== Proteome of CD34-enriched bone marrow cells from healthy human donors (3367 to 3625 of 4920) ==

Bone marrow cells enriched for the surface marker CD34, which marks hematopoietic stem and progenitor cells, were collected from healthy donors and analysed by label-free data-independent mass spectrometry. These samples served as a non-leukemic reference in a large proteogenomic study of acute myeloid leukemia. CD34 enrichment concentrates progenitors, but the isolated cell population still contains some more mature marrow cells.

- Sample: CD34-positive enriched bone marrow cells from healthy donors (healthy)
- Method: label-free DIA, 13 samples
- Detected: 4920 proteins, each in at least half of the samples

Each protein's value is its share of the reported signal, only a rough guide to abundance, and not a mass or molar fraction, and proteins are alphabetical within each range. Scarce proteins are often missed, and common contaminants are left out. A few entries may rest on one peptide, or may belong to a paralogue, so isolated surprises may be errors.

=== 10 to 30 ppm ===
gene name	description
ABCD3	ATP-binding cassette sub-family D member 3
ABHD16A	Phosphatidylserine lipase ABHD16A
ACOT9	Acyl-coenzyme A thioesterase 9, mitochondrial
ADPRH	ADP-ribosylhydrolase ARH1
AGO1	Protein argonaute-1
AKAP8	A-kinase anchor protein 8
ALDH3B1	Aldehyde dehydrogenase family 3 member B1
ANAPC7	Anaphase-promoting complex subunit 7
AP4E1	AP-4 complex subunit epsilon-1
APOL2	Apolipoprotein L2
APOOL	MICOS complex subunit MIC27
ARFIP1	Arfaptin-1
ARHGAP35	Rho GTPase-activating protein 35
ARHGAP9	Rho GTPase-activating protein 9
ARID2	AT-rich interactive domain-containing protein 2
ARRB1	Beta-arrestin-1
ATAD2B	ATPase family AAA domain-containing protein 2B
ATP2B1	Plasma membrane calcium-transporting ATPase 1
ATRX	Transcriptional regulator ATRX
BAG4	BAG family molecular chaperone regulator 4
BLOC1S5	Biogenesis of lysosome-related organelles complex 1 subunit 5
BRD2	Bromodomain-containing protein 2
C5orf22	UPF0489 protein C5orf22
CARD19	Caspase recruitment domain-containing protein 19
CCDC51	Mitochondrial potassium channel
CCDC9	Coiled-coil domain-containing protein 9
CCDC93	Coiled-coil domain-containing protein 93
CCNT1	Cyclin-T1
CCNY	Cyclin-Y
CD81	CD81 antigen
CDC26	Anaphase-promoting complex subunit CDC26
CDK2	Cyclin-dependent kinase 2
CERT1	Ceramide transfer protein
CFD	Complement factor D
CHAF1A	Chromatin assembly factor 1 subunit A
CHCHD1	Small ribosomal subunit protein mS37
CIAO2A	Cytosolic iron-sulfur assembly component 2A
CLCN7	H(+)/Cl(-) exchange transporter 7
CLIC2	Chloride intracellular channel protein 2
CLN6	Ceroid-lipofuscinosis neuronal protein 6
CLPTM1	Putative lipid scramblase CLPTM1
CLPTM1L	Lipid scramblase CLPTM1L
CMPK2	UMP-CMP kinase 2, mitochondrial
CNRIP1	CB1 cannabinoid receptor-interacting protein 1
COG3	Conserved oligomeric Golgi complex subunit 3
COG5	Conserved oligomeric Golgi complex subunit 5
COMMD3	COMM domain-containing protein 3
COMMD8	COMM domain-containing protein 8
COPS7A	COP9 signalosome complex subunit 7a
CPD	Carboxypeptidase D
CRBN	Protein cereblon
CST3	Cystatin-C
CTBS	Di-N-acetylchitobiase
CTNNA1	Catenin alpha-1
CTSH	Pro-cathepsin H
DDX19B	ATP-dependent RNA helicase DDX19B
DDX24	ATP-dependent RNA helicase DDX24
DHX37	Probable ATP-dependent RNA helicase DHX37
DIS3L2	DIS3-like exonuclease 2
DLGAP5	Disks large-associated protein 5
DNAAF5	Dynein axonemal assembly factor 5
DNTTIP1	Deoxynucleotidyltransferase terminal-interacting protein 1
DRG2	Developmentally-regulated GTP-binding protein 2
EDC3	Enhancer of mRNA-decapping protein 3
ELP1	Elongator complex protein 1
ELP3	Elongator complex protein 3
EXOC4	Exocyst complex component 4
EXOC8	Exocyst complex component 8
EXOSC1	Exosome complex component CSL4
EXOSC9	Exosome complex component RRP45
FADS1	Acyl-CoA (8-3)-desaturase
FADS2	Acyl-CoA 6-desaturase
FAHD1	Oxaloacetate tautomerase FAHD1, mitochondrial
FAM107B	Protein FAM107B
FAM114A2	Protein FAM114A2
FAM32A	Protein FAM32A
FGFR1OP2	FGFR1 oncogene partner 2
FLYWCH2	FLYWCH family member 2
FNBP4	Formin-binding protein 4
FOXK1	Forkhead box protein K1
FYB1	FYN-binding protein 1
FYTTD1	UAP56-interacting factor
GAK	Cyclin-G-associated kinase
GALM	Galactose mutarotase
GALNT1	Polypeptide N-acetylgalactosaminyltransferase 1
GBP1	Guanylate-binding protein 1
GHDC	GH3 domain-containing protein
GINS1	DNA replication complex GINS protein PSF1
GLA	Alpha-galactosidase A
GNA13	Guanine nucleotide-binding protein subunit alpha-13
GNL1	Guanine nucleotide-binding protein-like 1
GNPDA1	Glucosamine-6-phosphate deaminase 1
GOLGA3	Golgin subfamily A member 3
GOLT1B	Vesicle transport protein GOT1B
GOSR1	Golgi SNAP receptor complex member 1
GPAA1	GPI-anchor transamidase component GPAA1
GPATCH8	G patch domain-containing protein 8
GTF3C4	General transcription factor 3C polypeptide 4
GYS1	Glycogen [starch] synthase, muscle
HERC4	Probable E3 ubiquitin-protein ligase HERC4
HGS	Hepatocyte growth factor-regulated tyrosine kinase substrate
HS2ST1	Heparan sulfate 2-O-sulfotransferase 1
HSBP1	Heat shock factor-binding protein 1
HSD17B8	(3R)-3-hydroxyacyl-CoA dehydrogenase
IFI35	Interferon-induced 35 kDa protein
IKBKB	Inhibitor of nuclear factor kappa-B kinase subunit beta
INIP	SOSS complex subunit C
INTS9	Integrator complex subunit 9
IRF5	Interferon regulatory factor 5
IRGQ	Immunity-related GTPase family Q protein
JAGN1	Protein jagunal homolog 1
KDM3B	Lysine-specific demethylase 3B
KDSR	3-ketodihydrosphingosine reductase
KEAP1	Kelch-like ECH-associated protein 1
KIF11	Kinesin-like protein KIF11
KIFC1	Kinesin-like protein KIFC1
KPNA4	Importin subunit alpha-3
KRR1	KRR1 small subunit processome component homolog
LARS2	Leucine--tRNA ligase, mitochondrial
LIMD1	LIM domain-containing protein 1
LPCAT1	Lysophosphatidylcholine acyltransferase 1
LTV1	Protein LTV1 homolog
LUC7L	Putative RNA-binding protein Luc7-like 1
LYSMD2	LysM and putative peptidoglycan-binding domain-containing protein 2
MACF1	Microtubule-actin cross-linking factor 1, isoforms 1/2/3/4/5
MAF1	Repressor of RNA polymerase III transcription MAF1 homolog
MAIP1	m-AAA protease-interacting protein 1, mitochondrial
MAP1LC3B2/MAP1LC3B	Microtubule-associated protein 1 light chain 3 beta 2
MAP2K4	Dual specificity mitogen-activated protein kinase kinase 4
MAP7D1	MAP7 domain-containing protein 1
MCFD2	Multiple coagulation factor deficiency protein 2
MMS19	MMS19 nucleotide excision repair protein homolog
MPHOSPH8	M-phase phosphoprotein 8
MRFAP1	MORF4 family-associated protein 1
MRPL15	Large ribosomal subunit protein uL15m
MRPL27	Large ribosomal subunit protein bL27m
MTOR	Serine/threonine-protein kinase mTOR
MTPAP	Poly(A) RNA polymerase, mitochondrial
MVD	Diphosphomevalonate decarboxylase
NAPG	Gamma-soluble NSF attachment protein
NCDN	Neurochondrin
NDRG3	Protein NDRG3
NDUFA3	NADH dehydrogenase [ubiquinone] 1 alpha subcomplex subunit 3
NDUFAF3	NADH dehydrogenase [ubiquinone] 1 alpha subcomplex assembly factor 3
NEPRO	Nucleolus and neural progenitor protein
NOP9	Nucleolar protein 9
NR3C1	Glucocorticoid receptor
NRM	Nurim
NUDCD3	NudC domain-containing protein 3
NUDT19	Acyl-coenzyme A diphosphatase NUDT19
NUMB	Protein numb homolog
NUP214	Nuclear pore complex protein Nup214
OSBPL1A	Oxysterol-binding protein-related protein 1
OTULIN	Ubiquitin thioesterase otulin
PAK1IP1	p21-activated protein kinase-interacting protein 1
PAPOLA	Poly(A) polymerase alpha
PCIF1	mRNA (2'-O-methyladenosine-N(6)-)-methyltransferase
PDLIM2	PDZ and LIM domain protein 2
PELO	Protein pelota homolog
PGM3	Phosphoacetylglucosamine mutase
PHF10	PHD finger protein 10
PIGT	GPI-anchor transamidase component PIGT
PIK3C3	Phosphatidylinositol 3-kinase catalytic subunit type 3
PIP4P1	Type 1 phosphatidylinositol 4,5-bisphosphate 4-phosphatase
PLEKHA2	Pleckstrin homology domain-containing family A member 2
PNKP	Bifunctional polynucleotide phosphatase/kinase
PNO1	RNA-binding protein PNO1
POFUT1	GDP-fucose protein O-fucosyltransferase 1
PPIL2	RING-type E3 ubiquitin-protein ligase PPIL2
PPP6R3	Serine/threonine-protein phosphatase 6 regulatory subunit 3
PRIM2	DNA primase large subunit
PTEN	Phosphatidylinositol 3,4,5-trisphosphate 3-phosphatase and dual-specificity protein phosphatase PTEN
PTPRA	Receptor-type tyrosine-protein phosphatase alpha
PUM2	Pumilio homolog 2
PUM3	Pumilio homolog 3
R4GMS1	Uncharacterized protein
RAB35	Ras-related protein Rab-35
RAF1	RAF proto-oncogene serine/threonine-protein kinase
RASSF2	Ras association domain-containing protein 2
RBBP9	Serine hydrolase RBBP9
RBM27	RNA-binding protein 27
RBM6	RNA-binding protein 6
RDH13	Retinol dehydrogenase 13
RETREG2	Reticulophagy regulator 2
RIN3	Ras and Rab interactor 3
RIOX2	Ribosomal oxygenase 2
RMDN3	Regulator of microtubule dynamics protein 3
RNF20	E3 ubiquitin-protein ligase BRE1A
RNF213	E3 ubiquitin-protein ligase RNF213
RPP25L	Ribonuclease P protein subunit p25-like protein
RPP40	Ribonuclease P protein subunit p40
RPS6KA1	Ribosomal protein S6 kinase alpha-1
RRP15	RRP15-like protein
RTCA	RNA 3'-terminal phosphate cyclase
SAP130	Histone deacetylase complex subunit SAP130
SCAF11	Protein SCAF11
SEC11C	Signal peptidase complex catalytic subunit SEC11C
SENP3	Sentrin-specific protease 3
SFXN2	Sideroflexin-2
SHC1	SHC-transforming protein 1
SHTN1	Shootin-1
SIRT5	NAD-dependent protein deacylase sirtuin-5, mitochondrial
SLC16A3	Monocarboxylate transporter 4
SLC25A15	Mitochondrial ornithine transporter 1
SLC35B2	Adenosine 3'-phospho 5'-phosphosulfate transporter 1
SLFN11	Schlafen family member 11
SMAD2	Mothers against decapentaplegic homolog 2
SNIP1	Smad nuclear-interacting protein 1
SOAT1	Sterol O-acyltransferase 1
SPIN1	Spindlin-1
STK38	Serine/threonine-protein kinase 38
STRN4	Striatin-4
STX12	Syntaxin-12
STX5	Syntaxin-5
SYNE3	Nesprin-3
TBC1D10C	Carabin
TBCD	Tubulin-specific chaperone D
TBK1	Serine/threonine-protein kinase TBK1
TCEAL4	Transcription elongation factor A protein-like 4
TCF12	Transcription factor 12
TCF3	Transcription factor E2-alpha
TFDP1	Transcription factor Dp-1
TGM2	Protein-glutamine gamma-glutamyltransferase 2
TIMM22	Mitochondrial import inner membrane translocase subunit Tim22
TLE1	Transducin-like enhancer protein 1
TMEM165	Putative divalent cation/proton antiporter TMEM165
TMEM256	Transmembrane protein 256
TNFAIP2	Tumor necrosis factor alpha-induced protein 2
TNPO2	Transportin-2
TOR4A	Torsin-4A
TRAF3IP3	TRAF3-interacting JNK-activating modulator
TRAPPC12	Trafficking protein particle complex subunit 12
TRAPPC2L	Trafficking protein particle complex subunit 2-like protein
TRAPPC5	Trafficking protein particle complex subunit 5
TREX1	Three-prime repair exonuclease 1
TSC22D4	TSC22 domain family protein 4
TTC38	Tetratricopeptide repeat protein 38
UBE2Z	Ubiquitin-conjugating enzyme E2 Z
UBE4A	Ubiquitin conjugation factor E4 A
UBL7	Ubiquitin-like protein 7
UCK2	Uridine-cytidine kinase 2
UNK	RING finger protein unkempt homolog
USE1	Vesicle transport protein USE1
USP47	Ubiquitin carboxyl-terminal hydrolase 47
USP48	Ubiquitin carboxyl-terminal hydrolase 48
UTP18	U3 small nucleolar RNA-associated protein 18 homolog
VIPAS39	Spermatogenesis-defective protein 39 homolog
VPS53	Vacuolar protein sorting-associated protein 53 homolog
VTI1A	Vesicle transport through interaction with t-SNAREs homolog 1A
XPO4	Exportin-4
YIF1B	Protein YIF1B
YJU2	Splicing factor YJU2
ZC3H14	Zinc finger CCCH domain-containing protein 14
ZCCHC3	Zinc finger CCHC domain-containing protein 3
ZEB2	Zinc finger E-box-binding homeobox 2
ZMYM2	Zinc finger MYM-type protein 2
ZMYM3	Zinc finger MYM-type protein 3
ZNF185	Zinc finger protein 185
ZNG1B	Zinc-regulated GTPase metalloprotein activator 1B